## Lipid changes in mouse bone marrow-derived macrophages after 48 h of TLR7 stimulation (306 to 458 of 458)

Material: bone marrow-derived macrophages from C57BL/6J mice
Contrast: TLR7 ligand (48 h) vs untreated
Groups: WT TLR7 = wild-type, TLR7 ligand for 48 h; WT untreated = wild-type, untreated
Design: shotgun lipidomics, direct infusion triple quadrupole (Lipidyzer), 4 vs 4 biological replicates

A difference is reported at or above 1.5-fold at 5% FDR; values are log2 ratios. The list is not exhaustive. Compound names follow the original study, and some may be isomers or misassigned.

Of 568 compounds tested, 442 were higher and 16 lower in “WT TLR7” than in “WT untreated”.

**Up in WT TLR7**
HexCer with a 24:1 acyl chain: +1.7, 4/4 agree, q=3e-11; PE P-16:0/18:0: +1.7, 4/4 agree, q=4e-11; TG 18:0_38:3: +1.7, 4/4 agree, q=5e-10; PE 17:0/18:2: +1.7, 4/4 agree, q=2e-07; PE 16:0/18:1: +1.6, 4/4 agree, q=2e-10; PE P-18:1/18:2: +1.6, 4/4 agree, q=2e-09; PC 16:0/12:0: +1.6, 4/4 agree, q=2e-08; HexCer with a 24:0 acyl chain: +1.6, 4/4 agree, q=8e-11; PE 18:0/16:0: +1.6, 4/4 agree, q=7e-09; Cer 18:1;O2/24:0: +1.6, 4/4 agree, q=2e-11; LPE 16:1: +1.6, 4/4 agree, q=1e-10; PC 20:0/18:1: +1.6, 4/4 agree, q=1e-09; PC 16:0/20:1: +1.6, 4/4 agree, q=7e-10; TG 20:3_36:1: +1.6, 4/4 agree, q=4e-10; DG 16:1_20:4: +1.5, 2/2 agree, q=2e-06; DG 18:1_18:1: +1.5, 4/4 agree, q=2e-10; DG 18:1_20:1: +1.5, 4/4 agree, q=1e-08; PE 18:2/16:1: +1.5, 4/4 agree, q=3e-09; Cer 18:0;O2/24:0: +1.5, 4/4 agree, q=4e-09; Cer 18:1;O2/16:0: +1.5, 4/4 agree, q=5e-11; FA 16:1: +1.5, 4/4 agree, q=2e-11; PE O-18:0/18:2: +1.5, 4/4 agree, q=5e-09; LPC 14:0: +1.5, 4/4 agree, q=3e-08; PE 18:0/17:0: +1.5, 4/4 agree, q=0.0001; Hex2Cer 16:0: +1.5, 4/4 agree, q=2e-09; CE 24:1: +1.4, 4/4 agree, q=5e-08; PC 16:0/14:0: +1.4, 4/4 agree, q=6e-11; PE 18:0/18:2: +1.4, 4/4 agree, q=1e-09; PE P-16:0/18:3: +1.4, 4/4 agree, q=2e-08.
PE 16:0/20:3: +1.4, 4/4 agree, q=5e-10; PC 18:0/20:1: +1.4, 4/4 agree, q=5e-10; DG 16:0_18:2: +1.4, 4/4 agree, q=3e-09; PE 18:0/15:0: +1.4, 4/4 agree, q=2e-06; PE 16:0/22:5: +1.4, 2/2 agree, q=2e-05; PE P-18:1/18:1: +1.4, 4/4 agree, q=2e-09; TG 12:0_24:0: +1.4, 4/4 agree, q=0.0001; FA 16:0: +1.4, 4/4 agree, q=5e-11; PE 16:0/22:6: +1.4, 3/3 agree, q=9e-07; PC 12:0/18:1: +1.4, 4/4 agree, q=3e-07; PC 18:0/18:1: +1.4, 4/4 agree, q=3e-11; Cer 18:1;O2/24:1: +1.4, 4/4 agree, q=6e-11; PC 18:1/20:1: +1.4, 4/4 agree, q=2e-10; PE 18:0/18:3: +1.3, 4/4 agree, q=2e-09; PE 16:0/22:4: +1.3, 4/4 agree, q=3e-09; PC 17:0/18:1: +1.3, 4/4 agree, q=3e-10; PE O-18:0/18:0: +1.3, 4/4 agree, q=8e-09; Cer 18:1;O2/14:0: +1.3, 4/4 agree, q=1e-07; PE O-16:0/20:1: +1.3, 4/4 agree, q=4e-09; CE 20:2: +1.3, 4/4 agree, q=5e-08; PE P-18:0/18:0: +1.3, 4/4 agree, q=2e-09; PC 14:0/18:2: +1.2, 4/4 agree, q=8e-08; PC 18:0/12:0: +1.2, 4/4 agree, q=9e-07; Cer 18:0;O2/16:0: +1.2, 4/4 agree, q=3e-07; LPE 17:0: +1.2, 4/4 agree, q=3e-09; PE P-18:0/18:2: +1.2, 4/4 agree, q=4e-08; HexCer with a 22:1 acyl chain: +1.2, 4/4 agree, q=1e-09; PE O-18:0/18:1: +1.2, 4/4 agree, q=9e-09; FA 15:0: +1.2, 4/4 agree, q=2e-09.
Cer 18:0;O2/22:0: +1.2, 4/4 agree, q=1e-07; PE P-18:1/18:3: +1.2, 4/4 agree, q=2e-07; LPC 16:1: +1.2, 4/4 agree, q=4e-08; PE 17:0/22:4: +1.1, 2/2 agree, q=0.0007; FA 22:1: +1.1, 4/4 agree, q=1e-09; PC 18:0/18:0: +1.1, 4/4 agree, q=5e-09; PE O-16:0/22:6: +1.1, 3/3 agree, q=4e-06; PE P-18:0/18:1: +1.1, 4/4 agree, q=4e-09; PE 18:1/18:3: +1.1, 4/4 agree, q=1e-08; Cer 18:0;O2/24:1: +1.1, 4/4 agree, q=4e-08; Cer 18:1;O2/22:0: +1.1, 4/4 agree, q=2e-09; PC 16:0/18:0: +1.1, 4/4 agree, q=3e-10; PE 18:1/18:2: +1.1, 4/4 agree, q=7e-08; FA 20:1: +1.1, 4/4 agree, q=3e-09; PE 16:0/20:1: +1.1, 4/4 agree, q=3e-08; DG 16:0_22:6: +1.1, 4/4 agree, q=8e-08; HexCer with a 22:0 acyl chain: +1.1, 4/4 agree, q=9e-09; PC 14:0/22:5: +1.0, 2/2 agree, q=4e-05; LPE 18:0: +1.0, 4/4 agree, q=7e-09; PE 15:0/18:1: +1.0, 4/4 agree, q=3e-06; FA 20:0: +1.0, 4/4 agree, q=2e-09; PE O-18:0/16:0: +1.0, 4/4 agree, q=2e-08; PE P-16:0/20:1: +1.0, 4/4 agree, q=3e-08; PE P-18:1/18:0: +1.0, 4/4 agree, q=2e-07; CE 18:2: +1.0, 4/4 agree, q=3e-06; PE 17:0/18:1: +1.0, 4/4 agree, q=8e-08; PC 18:0/14:0: +1.0, 4/4 agree, q=2e-09; CE 22:2: +1.0, 2/2 agree, q=0.0001; FA 17:0: +1.0, 4/4 agree, q=3e-09.
PE 17:0/20:4: +1.0, 4/4 agree, q=1e-08; DG 18:0_22:6: +1.0, 4/4 agree, q=1e-06; PE 16:0/22:1: +1.0, 3/3 agree, q=4e-05; PC 15:0/18:1: +1.0, 4/4 agree, q=3e-09; PE 18:0/18:0: +1.0, 4/4 agree, q=1e-07; TG 20:4_36:4: +1.0, 4/4 agree, q=4e-07; PE 18:0/18:1: +1.0, 4/4 agree, q=1e-07; PC 18:1/18:1: +1.0, 4/4 agree, q=1e-09; FA 18:1: +0.9, 4/4 agree, q=2e-09; Cer 18:1;O2/20:0: +0.9, 4/4 agree, q=1e-07; PE 18:1/18:1: +0.9, 4/4 agree, q=9e-08; TG 20:4_38:4: +0.9, 2/2 agree, q=5e-05; TG 18:2_35:2: +0.9, 4/4 agree, q=5e-08; PE 18:0/22:4: +0.9, 4/4 agree, q=2e-07; PC 16:0/18:2: +0.9, 4/4 agree, q=2e-09; Cer 18:1;O2/22:1: +0.9, 4/4 agree, q=5e-07; HexCer 18:1;O2/18:0: +0.9, 4/4 agree, q=7e-08; DG 16:0_22:5: +0.9, 4/4 agree, q=8e-05; FA 14:1: +0.9, 4/4 agree, q=1e-06; PE O-16:0/20:4: +0.9, 4/4 agree, q=4e-07; PE P-16:0/22:6: +0.9, 3/3 agree, q=9e-06; PE 18:0/22:5: +0.9, 2/2 agree, q=0.0004; FA 12:0: +0.8, 4/4 agree, q=1e-07; PE 17:0/22:5: +0.8, 4/4 agree, q=2e-07; DG 18:0_18:2: +0.8, 4/4 agree, q=1e-07; DG 16:0_20:4: +0.8, 4/4 agree, q=1e-05; CE 18:3: +0.8, 4/4 agree, q=1e-05; FA 18:4: +0.8, 4/4 agree, q=1e-06; LPE 18:2: +0.8, 4/4 agree, q=2e-06.
HexCer 18:1;O2/20:0: +0.8, 4/4 agree, q=2e-06; LPE 15:0: +0.8, 4/4 agree, q=1e-05; DG 18:1_22:6: +0.8, 4/4 agree, q=4e-06; DG 18:1_18:2: +0.8, 4/4 agree, q=3e-07; SM 18:1;O2/26:0: +0.8, 4/4 agree, q=1e-07; PE 17:0/20:3: +0.8, 3/3 agree, q=7e-05; PE P-16:0/20:3: +0.8, 4/4 agree, q=4e-07; PE 18:2/20:1: +0.7, 4/4 agree, q=5e-05; FA 18:0: +0.7, 4/4 agree, q=5e-08; DG 16:0_20:3: +0.7, 3/3 agree, q=6e-05; Cer 18:1;O2/18:0: +0.7, 4/4 agree, q=2e-06; PE 18:0/20:4: +0.7, 4/4 agree, q=2e-06; PE P-16:0/16:0: +0.7, 4/4 agree, q=6e-07; PE O-16:0/20:3: +0.7, 4/4 agree, q=6e-07; SM 18:1;O2/14:0: +0.7, 4/4 agree, q=4e-07; LPE 18:1: +0.7, 4/4 agree, q=3e-07; PE 18:0/22:6: +0.7, 3/3 agree, q=4e-05; FA 24:0: +0.7, 4/4 agree, q=2e-06; FA 22:2: +0.7, 4/4 agree, q=2e-06; PE 16:0/20:2: +0.7, 4/4 agree, q=2e-06; LPC 16:0: +0.7, 4/4 agree, q=4e-07; PC 16:0/18:3: +0.6, 4/4 agree, q=1e-05; FA 18:3: +0.6, 4/4 agree, q=4e-06; PE P-16:0/22:5: +0.6, 2/2 agree, q=0.004; PE 17:0/22:6: +0.6, 3/3 agree, q=5e-05; DG 18:1_22:5: +0.6, 4/4 agree, q=0.002; LPE 20:1: +0.6, 4/4 agree, q=8e-06; PE P-16:0/22:4: +0.6, 4/4 agree, q=2e-06; PE P-16:0/20:4: +0.6, 4/4 agree, q=1e-05.
PC 18:2/16:1: +0.6, 4/4 agree, q=2e-06; PC 16:0/22:6: +0.6, 4/4 agree, q=1e-05; PE P-18:1/22:5: +0.6, 2/2 agree, q=0.008; SM 18:1;O2/16:0: +0.6, 4/4 agree, q=2e-07; FA 24:1: +0.6, 4/4 agree, q=6e-06; PE 18:1/20:1: +0.6, 4/4 agree, q=3e-05; PE P-18:1/22:6: +0.6, 3/3 agree, q=7e-05; PE P-18:0/18:3: +0.6, 4/4 agree, q=0.001.